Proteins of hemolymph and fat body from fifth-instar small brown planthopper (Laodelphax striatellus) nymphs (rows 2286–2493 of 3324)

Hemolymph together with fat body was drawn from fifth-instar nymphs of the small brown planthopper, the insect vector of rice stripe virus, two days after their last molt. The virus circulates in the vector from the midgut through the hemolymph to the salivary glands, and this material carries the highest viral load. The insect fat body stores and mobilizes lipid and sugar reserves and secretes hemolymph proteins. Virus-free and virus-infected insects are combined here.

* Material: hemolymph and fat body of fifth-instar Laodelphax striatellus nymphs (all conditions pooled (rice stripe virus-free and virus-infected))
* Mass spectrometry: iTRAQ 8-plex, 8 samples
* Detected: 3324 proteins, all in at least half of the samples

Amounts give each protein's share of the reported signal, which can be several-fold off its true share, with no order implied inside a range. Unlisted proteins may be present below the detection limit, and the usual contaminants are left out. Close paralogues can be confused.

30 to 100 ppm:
* KCV70778.1 pyruvate dehydrogenase E1 component subunit alpha (Cluster-10246.0) from Fonticula alba
* XP_011443920.1 PREDICTED: eukaryotic peptide chain release factor GTP-binding subunit ERF3A isoform X1 (Cluster-10481.1) from Crassostrea gigas
* XP_022199555.1 trafficking protein particle complex subunit 10-like, partial (Cluster-10670.1) from Nilaparvata lugens
* KCV68474.1 hypothetical protein H696_04768 (Cluster-10714.0) from Fonticula alba
* XP_022198245.1 E3 ubiquitin-protein ligase listerin-like (Cluster-10739.0) from Nilaparvata lugens
* GAM23021.1 hypothetical protein SAMD00019534_061960 (Cluster-10775.3) from Acytostelium subglobosum
* EEQ97912.1 Periplasmic trehalase precursor, putative (Cluster-10993.1) from Perkinsus marinus
* ELR12551.1 oxysterolbinding protein-like protein 8 isoform b, putative (Cluster-11678.0) from Acanthamoeba castellanii
* XP_014672340.1 PREDICTED: peptidyl-prolyl cis-trans isomerase-like isoform X1 (Cluster-12175.0) from Priapulus caudatus
* AAF34541.1 thioredoxin 1 (Cluster-12209.0) from Plasmodium falciparum
* XP_022196850.1 mitochondrial import inner membrane translocase subunit Tim29-like (Cluster-12259.0) from Nilaparvata lugens
* PFX28956.1 Obg-like ATPase 1 (Cluster-12512.0) from Stylophora pistillata
* XP_009011691.1 hypothetical protein HELRODRAFT_73261 (Cluster-12610.0) from Helobdella robusta
* XP_002786708.1 conserved hypothetical protein (Cluster-1279.0) from Perkinsus marinus
* XP_796785.2 PREDICTED: serine..threonine-protein phosphatase 5 (Cluster-12819.0) from Strongylocentrotus purpuratus
* ESO97346.1 hypothetical protein LOTGIDRAFT_214193 (Cluster-1571.0) from Lottia gigantea
* XP_022207592.1 uncharacterized protein LOC111064207 (Cluster-1657.0) from Nilaparvata lugens
* CDW58066.1 Grp1 Fun34 YaaH domain containing protein (Cluster-1665.0) from Trichuris trichiura
* XP_017783515.1 PREDICTED: V-type proton ATPase subunit E (Cluster-1666.0) from Nicrophorus vespilloides
* CDS25977.1 nuclear pore complex protein Nup205 (Cluster-1980.0) from Hymenolepis microstoma
* XP_004365638.2 homoserine O-acetyltransferase (Cluster-2022.0) from Capsaspora owczarzaki
* XP_004348410.1 RNP domain-containing protein (Cluster-2070.0) from Capsaspora owczarzaki
* XP_022193164.1 mimitin, mitochondrial (Cluster-2330.0) from Nilaparvata lugens
* OHT14318.1 cell wall protein Psu1 (Cluster-2604.0) from Tritrichomonas foetus
* XP_022198476.1 40S ribosomal protein S20-like (Cluster-2660.0) from Nilaparvata lugens
* XP_022204492.1 translocation protein sec72-like (Cluster-2693.0) from Nilaparvata lugens
* PRD36735.1 Methionine aminopeptidase 2 (Cluster-2759.0) from Nephila clavipes
* XP_022203602.1 LOW QUALITY PROTEIN: protein VAC14 homolog (Cluster-3269.0) from Nilaparvata lugens
* EDO36934.1 predicted protein (Cluster-3458.0) from Nematostella vectensis
* XP_009051866.1 hypothetical protein LOTGIDRAFT_214078 (Cluster-3776.0) from Lottia gigantea
* XP_022184530.1 LOW QUALITY PROTEIN: 39S ribosomal protein L21, mitochondrial (Cluster-4076.0) from Nilaparvata lugens
* XP_021346238.1 heat shock 70 kDa protein 4-like (Cluster-4618.0) from Mizuhopecten yessoensis
* XP_022194856.1 dedicator of cytokinesis protein 1 isoform X1 (Cluster-4692.1) from Nilaparvata lugens
* XP_022207867.1 ras GTPase-activating protein-binding protein 2-like (Cluster-5176.0) from Nilaparvata lugens
* PFX22412.1 H..ACA ribonucleoprotein complex subunit 2-like protein (Cluster-5438.0) from Stylophora pistillata
* XP_014150006.1 hypothetical protein SARC_11385 (Cluster-6000.0) from Sphaeroforma arctica
* XP_024216077.1 dmX-like protein 2 isoform X1 (Cluster-6209.1) from Halyomorpha halys
* KYQ88257.1 alanyl-tRNA synthetase (Cluster-6246.0) from Tieghemostelium lacteum
* PRP87916.1 hypothetical protein PROFUN_02653 (Cluster-6266.0) from Planoprotostelium fungivorum
* XP_022204110.1 60S ribosomal protein L31-B-like (Cluster-6502.0) from Nilaparvata lugens
* XP_008552462.1 PREDICTED: exosome complex exonuclease RRP44 isoform X1 (Cluster-6562.0) from Microplitis demolitor
* PRP79244.1 hypothetical protein PROFUN_13037 (Cluster-6987.0) from Planoprotostelium fungivorum
* XP_022202322.1 acyl-coenzyme A thioesterase 9, mitochondrial-like (Cluster-7042.0) from Nilaparvata lugens
* KXJ29012.1 Clathrin heavy chain 1 (Cluster-7151.0) from Exaiptasia pallida
* EKC23503.1 NADH dehydrogenase [ubiquinone] iron-sulfur protein 4, mitochondrial (Cluster-753.0) from Crassostrea gigas
* BAQ02352.1 sugar transporter (Cluster-7591.10104) from Nilaparvata lugens
* XP_022197788.1 YTH domain-containing protein 1 (Cluster-7591.10348) from Nilaparvata lugens
* XP_022198359.1 neurexin-4 (Cluster-7591.10431) from Nilaparvata lugens
* XP_022200059.1 translocator protein isoform X1 (Cluster-7591.10432) from Nilaparvata lugens
* XP_022188823.1 LOW QUALITY PROTEIN: protein spartin (Cluster-7591.10439) from Nilaparvata lugens
* XP_022194044.1 potassium channel subfamily K member 1-like (Cluster-7591.10664) from Nilaparvata lugens
* XP_022202548.1 inosine triphosphate pyrophosphatase-like (Cluster-7591.10705) from Nilaparvata lugens
* XP_022194459.1 uncharacterized protein LOC111052137 (Cluster-7591.10745) from Nilaparvata lugens
* XP_022207272.1 proteasome subunit beta type-4 (Cluster-7591.11112) from Nilaparvata lugens
* XP_022190158.1 uncharacterized protein LOC111048554 (Cluster-7591.11230) from Nilaparvata lugens
* AID60330.1 stubble-5 (Cluster-7591.11234) from Nilaparvata lugens
* XP_022188235.1 uncharacterized protein LOC111046897 isoform X1 (Cluster-7591.11260) from Nilaparvata lugens
* XP_022186455.1 uncharacterized protein LOC111045369 (Cluster-7591.11303) from Nilaparvata lugens
* XP_022199184.1 proclotting enzyme-like (Cluster-7591.11451) from Nilaparvata lugens
* XP_022200300.1 inter-alpha-trypsin inhibitor heavy chain H3-like isoform X1 (Cluster-7591.11512) from Nilaparvata lugens
* AMZ00343.1 Ras superfamily small GTPase Rab35 (Cluster-7591.11543) from Nilaparvata lugens
* XP_022193735.1 annexin-B12-like (Cluster-7591.11559) from Nilaparvata lugens
* XP_022185557.1 uncharacterized transmembrane protein DDB_G0289901-like (Cluster-7591.11623) from Nilaparvata lugens
* XP_014246459.1 alpha-aminoadipic semialdehyde dehydrogenase (Cluster-7591.11785) from Cimex lectularius
* XP_022203068.1 uncharacterized protein LOC111059750 (Cluster-7591.11799) from Nilaparvata lugens
* XP_022186634.1 cuticle protein 7-like (Cluster-7591.11815) from Nilaparvata lugens
* XP_022193153.1 mitoferrin-1-like (Cluster-7591.11860) from Nilaparvata lugens
* KFB37676.1 AGAP012352-PA-like protein (Cluster-7591.11870) from Anopheles sinensis
* XP_022184108.1 probable 39S ribosomal protein L49, mitochondrial (Cluster-7591.12014) from Nilaparvata lugens
* XP_022192026.1 peroxisomal biogenesis factor 3-like isoform X1 (Cluster-7591.12042) from Nilaparvata lugens
* XP_022196095.1 protein CREG1 (Cluster-7591.12206) from Nilaparvata lugens
* XP_014285556.1 serine..threonine-protein kinase RIO1-like (Cluster-7591.12370) from Halyomorpha halys
* XP_022205021.1 exocyst complex component 4-like (Cluster-7591.12465) from Nilaparvata lugens
* XP_022202736.1 membralin-like (Cluster-7591.12496) from Nilaparvata lugens
* BAI83415.1 sugar transporter 1 (Cluster-7591.12556) from Nilaparvata lugens
* XP_022206831.1 uncharacterized protein LOC111063452 (Cluster-7591.12578) from Nilaparvata lugens
* XP_022203087.1 protein takeout-like (Cluster-7591.12877) from Nilaparvata lugens
* XP_022184473.1 LOW QUALITY PROTEIN: collagen type IV alpha-3-binding protein-like (Cluster-7591.13155) from Nilaparvata lugens
* XP_022191453.1 syntaxin-18 (Cluster-7591.1318) from Nilaparvata lugens
* XP_014274172.1 protein kinase C and casein kinase substrate in neurons protein 1 isoform X1 (Cluster-7591.13465) from Halyomorpha halys
* XP_022207900.1 derlin-1 (Cluster-7591.13512) from Nilaparvata lugens
* XP_022189983.1 UDP-glucuronosyltransferase 2B15-like (Cluster-7591.13737) from Nilaparvata lugens
* XP_021934497.1 thioredoxin-like protein 1 (Cluster-7591.13756) from Zootermopsis nevadensis
* PNF30572.1 C-Jun-amino-terminal kinase-interacting protein 3 (Cluster-7591.13993) from Cryptotermes secundus
* XP_022187227.1 frizzled-2 (Cluster-7591.14008) from Nilaparvata lugens
* XP_022193162.1 acylphosphatase-1-like (Cluster-7591.14021) from Nilaparvata lugens
* XP_022187194.1 uncharacterized protein LOC111046018 isoform X1 (Cluster-7591.14043) from Nilaparvata lugens
* XP_018899552.1 PREDICTED: transforming growth factor-beta-induced protein ig-h3 (Cluster-7591.14408) from Bemisia tabaci
* XP_022188598.1 dipeptidyl peptidase 3 isoform X1 (Cluster-7591.15019) from Nilaparvata lugens
* XP_022197473.1 sterol regulatory element-binding protein 1-like (Cluster-7591.15401) from Nilaparvata lugens
* XP_022205334.1 WD and tetratricopeptide repeats protein 1-like (Cluster-7591.15468) from Nilaparvata lugens
* XP_022195782.1 TRPL translocation defect protein 14 isoform X1 (Cluster-7591.15493) from Nilaparvata lugens
* XP_022184648.1 uncharacterized protein LOC111043916 (Cluster-7591.15497) from Nilaparvata lugens
* XP_022207451.1 transcription factor A, mitochondrial (Cluster-7591.15516) from Nilaparvata lugens
* XP_022203146.1 interferon-related developmental regulator 2 (Cluster-7591.15877) from Nilaparvata lugens
* XP_022185669.1 protein alan shepard (Cluster-7591.15899) from Nilaparvata lugens
* XP_022200462.1 vanin-like protein 2 isoform X1 (Cluster-7591.16033) from Nilaparvata lugens
* XP_001627740.1 predicted protein (Cluster-7591.16068) from Nematostella vectensis
* XP_022184542.1 uncharacterized protein LOC111043800 (Cluster-7591.16260) from Nilaparvata lugens
* XP_022195103.1 ras-related protein Rab-39B isoform X1 (Cluster-7591.16455) from Nilaparvata lugens
* XP_022188217.1 spermatogenesis-associated protein 20 (Cluster-7591.16673) from Nilaparvata lugens
* XP_022188280.1 uridine 5'-monophosphate synthase isoform X1 (Cluster-7591.16742) from Nilaparvata lugens
* XP_022193824.1 ubiquitin carboxyl-terminal hydrolase 20-like isoform X1 (Cluster-7591.17023) from Nilaparvata lugens
* XP_022205307.1 chromosome-associated kinesin KIF4 (Cluster-7591.17050) from Nilaparvata lugens
* XP_022191843.1 transmembrane 7 superfamily member 3-like (Cluster-7591.17256) from Nilaparvata lugens
* XP_022205372.1 golgin-84-like (Cluster-7591.17354) from Nilaparvata lugens
* XP_022207976.1 cytosol aminopeptidase-like (Cluster-7591.17398) from Nilaparvata lugens
* XP_022186027.1 ribosome production factor 2 homolog (Cluster-7591.1748) from Nilaparvata lugens
* XP_022202643.1 atypical kinase COQ8B, mitochondrial-like (Cluster-7591.17634) from Nilaparvata lugens
* XP_022191358.1 elongation of very long chain fatty acids protein 7-like (Cluster-7591.17678) from Nilaparvata lugens
* XP_023709077.1 unc-112-related protein-like isoform X1 (Cluster-7591.17788) from Cryptotermes secundus
* XP_022205575.1 solute carrier family 25 member 51-like (Cluster-7591.17866) from Nilaparvata lugens
* XP_022191389.1 transmembrane emp24 domain-containing protein eca-like (Cluster-7591.17912) from Nilaparvata lugens
* XP_022198263.1 high mobility group protein 20A-like isoform X1 (Cluster-7591.18224) from Nilaparvata lugens
* ALQ52680.1 kynurenine 3-monooxygenase (Cluster-7591.18228) from Nilaparvata lugens
* XP_022204081.1 eukaryotic translation initiation factor eIF-1-like (Cluster-7591.18302) from Nilaparvata lugens
* XP_001943217.1 PREDICTED: acid phosphatase type 7 (Cluster-7591.18465) from Acyrthosiphon pisum
* XP_022200709.1 uncharacterized protein LOC111057582 (Cluster-7591.18606) from Nilaparvata lugens
* XP_022186129.1 E3 ubiquitin-protein ligase RNF19A-like (Cluster-7591.18653) from Nilaparvata lugens
* XP_022186436.1 uncharacterized protein LOC111045356 (Cluster-7591.18853) from Nilaparvata lugens
* XP_022184310.1 LOW QUALITY PROTEIN: protein EFR3 homolog cmp44E (Cluster-7591.18900) from Nilaparvata lugens
* XP_022190349.1 calcium..calmodulin-dependent protein kinase type II alpha chain isoform X5 (Cluster-7591.19043) from Nilaparvata lugens
* XP_022195371.1 structural maintenance of chromosomes protein 4-like (Cluster-7591.19078) from Nilaparvata lugens
* XP_022196672.1 formin-binding protein 1 isoform X4 (Cluster-7591.19240) from Nilaparvata lugens
* XP_022185880.1 transcription initiation factor TFIID subunit 2 (Cluster-7591.19403) from Nilaparvata lugens
* XP_022195659.1 xenotropic and polytropic retrovirus receptor 1 homolog (Cluster-7591.19586) from Nilaparvata lugens
* XP_015610020.1 PREDICTED: serine..threonine-protein phosphatase 5 (Cluster-7591.19674) from Cephus cinctus
* XP_022193002.1 protein lunapark (Cluster-7591.19694) from Nilaparvata lugens
* XP_022187744.1 serine hydrolase-like protein (Cluster-7591.19774) from Nilaparvata lugens
* XP_022193468.1 mitogen-activated protein kinase kinase kinase kinase 5 isoform X4 (Cluster-7591.19861) from Nilaparvata lugens
* XP_022206334.1 uncharacterized protein LOC111062947, partial (Cluster-7591.19867) from Nilaparvata lugens
* XP_021939144.1 E3 ubiquitin-protein ligase KCMF1 isoform X6 (Cluster-7591.20047) from Zootermopsis nevadensis
* AVF19933.1 PI3K delta (Cluster-7591.20145) from Peregrinus maidis
* XP_022204287.1 28S ribosomal protein S28, mitochondrial-like (Cluster-7591.20164) from Nilaparvata lugens
* XP_022196501.1 uncharacterized protein LOC111053876 (Cluster-7591.20287) from Nilaparvata lugens
* XP_022204465.1 5'-AMP-activated protein kinase subunit gamma-2 (Cluster-7591.20525) from Nilaparvata lugens
* XP_022200657.1 condensin-2 complex subunit D3-like (Cluster-7591.20613) from Nilaparvata lugens
* XP_022205095.1 tetratricopeptide repeat protein 7B-like isoform X1 (Cluster-7591.20892) from Nilaparvata lugens
* ASK06163.1 adaptor protein-3 subunit (Cluster-7591.21006) from Nilaparvata lugens
* XP_022202984.1 methylglutaconyl-CoA hydratase, mitochondrial (Cluster-7591.21055) from Nilaparvata lugens
* XP_022195907.1 thioredoxin domain-containing protein 9-like (Cluster-7591.21152) from Nilaparvata lugens
* XP_022186727.1 ubiquitin carboxyl-terminal hydrolase 10 (Cluster-7591.21280) from Nilaparvata lugens
* XP_022205430.1 fatty acyl-CoA reductase wat-like (Cluster-7591.21445) from Nilaparvata lugens
* XP_022197438.1 gamma-secretase subunit Aph-1 (Cluster-7591.21514) from Nilaparvata lugens
* XP_022190723.1 dnaJ homolog subfamily C member 5 isoform X2 (Cluster-7591.21554) from Nilaparvata lugens
* KFB48526.1 AGAP005839-PA-like protein (Cluster-7591.21794) from Anopheles sinensis
* PSN53047.1 Vacuolar protein sorting-associated protein 52 (Cluster-7591.21897) from Blattella germanica
* XP_023709119.1 segment polarity protein dishevelled homolog DVL-3 isoform X2 (Cluster-7591.22665) from Cryptotermes secundus
* XP_022201262.1 glycerol-3-phosphate phosphatase-like isoform X1 (Cluster-7591.22813) from Nilaparvata lugens
* XP_018901850.1 PREDICTED: serine..threonine-protein kinase TBK1 (Cluster-7591.22862) from Bemisia tabaci
* XP_022205380.1 zinc finger protein ubi-d4 A-like (Cluster-7591.22987) from Nilaparvata lugens
* XP_022200725.1 NF-X1-type zinc finger protein NFXL1 (Cluster-7591.23209) from Nilaparvata lugens
* AAA30019.1 histone H2A-3 (Cluster-7591.23319) from Psammechinus miliaris
* XP_022184228.1 uncharacterized protein LOC111043555 isoform X2 (Cluster-7591.23806) from Nilaparvata lugens
* XP_022190738.1 BRISC and BRCA1-A complex member 2-like (Cluster-7591.273) from Nilaparvata lugens
* XP_022207961.1 epimerase family protein SDR39U1 (Cluster-7591.2864) from Nilaparvata lugens
* XP_022194355.1 dnaJ homolog subfamily C member 9 (Cluster-7591.2885) from Nilaparvata lugens
* XP_022189370.1 acyl-CoA-binding domain-containing protein 5-B (Cluster-7591.2978) from Nilaparvata lugens
* XP_022207644.1 protein dopey-1 (Cluster-7591.3197) from Nilaparvata lugens
* XP_021936211.1 DNA damage-binding protein 1 isoform X1 (Cluster-7591.3393) from Zootermopsis nevadensis
* XP_022190816.1 LOW QUALITY PROTEIN: RWD domain-containing protein 1 (Cluster-7591.389) from Nilaparvata lugens
* XP_022198531.1 ribosomal protein 63, mitochondrial (Cluster-7591.3933) from Nilaparvata lugens
* PNF28749.1 Small integral membrane protein 12-A (Cluster-7591.4071) from Cryptotermes secundus
* XP_022189802.1 trimeric intracellular cation channel type 1B.1 (Cluster-7591.4414) from Nilaparvata lugens
* XP_022197178.1 calcium load-activated calcium channel (Cluster-7591.4583) from Nilaparvata lugens
* XP_022204468.1 uncharacterized protein LOC111061089 (Cluster-7591.4705) from Nilaparvata lugens
* KDR21219.1 Syntaxin-8 (Cluster-7591.4808) from Zootermopsis nevadensis
* XP_015177226.1 PREDICTED: probable ATP-dependent RNA helicase pitchoune (Cluster-7591.4853) from Polistes dominula
* XP_022194407.1 myotubularin-related protein 3 isoform X1 (Cluster-7591.5179) from Nilaparvata lugens
* XP_023708776.1 nucleolar protein 6 isoform X1 (Cluster-7591.5388) from Cryptotermes secundus
* XP_022207193.1 cytochrome c oxidase subunit 4 isoform 1, mitochondrial-like (Cluster-7591.5437) from Nilaparvata lugens
* XP_022189635.1 inhibitor of nuclear factor kappa-B kinase subunit alpha (Cluster-7591.5799) from Nilaparvata lugens
* XP_022198036.1 protein DEK-like (Cluster-7591.5913) from Nilaparvata lugens
* XP_022194653.1 probable small nuclear ribonucleoprotein Sm D2 (Cluster-7591.6020) from Nilaparvata lugens
* XP_022191976.1 mitochondrial ornithine transporter 1 (Cluster-7591.6230) from Nilaparvata lugens
* XP_022191985.1 complex I intermediate-associated protein 30, mitochondrial (Cluster-7591.6268) from Nilaparvata lugens
* XP_022200804.1 dymeclin (Cluster-7591.6278) from Nilaparvata lugens
* XP_022201931.1 nuclear receptor corepressor 1 (Cluster-7591.6286) from Nilaparvata lugens
* XP_022201097.1 uncharacterized protein LOC111057926 (Cluster-7591.635) from Nilaparvata lugens
* XP_022189393.1 toll-interacting protein-like (Cluster-7591.6609) from Nilaparvata lugens
* XP_022194923.1 WD repeat-containing protein 37 isoform X2 (Cluster-7591.6621) from Nilaparvata lugens
* XP_022204548.1 galactosylgalactosylxylosylprotein 3-beta-glucuronosyltransferase I-like isoform X1 (Cluster-7591.6823) from Nilaparvata lugens
* XP_022185344.1 la-related protein 4 (Cluster-7591.6844) from Nilaparvata lugens
* XP_022185570.1 transmembrane protein 53-like isoform X1 (Cluster-7591.7080) from Nilaparvata lugens
* XP_022185816.1 ribulose-phosphate 3-epimerase (Cluster-7591.7228) from Nilaparvata lugens
* XP_022204729.1 low-density lipoprotein receptor-related protein 2-like (Cluster-7591.7291) from Nilaparvata lugens
* XP_022200429.1 senecionine N-oxygenase-like (Cluster-7591.8606) from Nilaparvata lugens
* XP_022188586.1 signal recognition particle 14 kDa protein (Cluster-7591.8649) from Nilaparvata lugens
* AQT25643.1 hexokinase, partial (Cluster-7591.8806) from Nilaparvata lugens
* XP_022824506.1 UPF0729 protein AAEL015238 (Cluster-7591.9052) from Spodoptera litura
* AGZ04940.1 chemosensory protein 12 (Cluster-7591.9057) from Laodelphax striatellus
* XP_022799795.1 importin-4-like (Cluster-7591.9113) from Stylophora pistillata
* XP_022192333.1 L-xylulose reductase (Cluster-7591.9231) from Nilaparvata lugens
* XP_022198877.1 RNA-binding protein pno1 (Cluster-7591.9363) from Nilaparvata lugens
* XP_022206172.1 proteasome subunit beta type-2-like (Cluster-7591.9384) from Nilaparvata lugens
* XP_022194825.1 probable ATP-dependent RNA helicase DDX56 (Cluster-7591.9878) from Nilaparvata lugens
* AQT27222.1 putative choline kinase, partial (Cluster-7591.9925) from Nilaparvata lugens
* XP_022172715.1 long-chain-fatty-acid--CoA ligase 4 isoform X1 (Cluster-7698.0) from Myzus persicae
* EFA82517.1 2-oxoglutarate dehydrogenase (Cluster-8091.0) from Heterostelium album
* GAU98454.1 hypothetical protein RvY_09597 (Cluster-8287.0) from Ramazzottius varieornatus
* XP_022205162.1 uncharacterized protein YMR178W-like (Cluster-9185.0) from Nilaparvata lugens
* KMQ82219.1 dynein light chain (Cluster-9186.0) from Lasius niger
* XP_022204962.1 protein phosphatase 2A scaffold subunit-like, partial (Cluster-9480.0) from Nilaparvata lugens
* XP_021958437.1 threonine--tRNA ligase, cytoplasmic-like (Cluster-9882.1) from Folsomia candida
* XP_013397030.1 26S proteasome non-ATPase regulatory subunit 2 (Cluster-9949.0) from Lingula anatina
* sp_P42116_NURM_NEUCR NADH-ubiquinone oxidoreductase 17.8 kDa subunit, mitochondrial (nuo17.8) from Neurospora crassa
* sp_O14086_RPA49_SCHPO DNA-directed RNA polymerase I subunit rpa49 (rpa49) from Schizosaccharomyces pombe
* sp_Q9UTI9_YKZ2_SCHPO UPF0591 membrane protein C15E1.02c (SPAC15E1.02c) from Schizosaccharomyces pombe